## SM 16:1;O2/20:1

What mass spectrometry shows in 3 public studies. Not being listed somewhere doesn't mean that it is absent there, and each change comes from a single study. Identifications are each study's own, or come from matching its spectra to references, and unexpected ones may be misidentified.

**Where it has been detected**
• subcutaneous adipose tissue (Homo sapiens)  1 study
• visceral adipose tissue (Homo sapiens)  1 study
• blood serum (Homo sapiens)  1 study
• SKOV3IP1 cells (Homo sapiens)  1 study
• blood plasma (Mus musculus)  1 study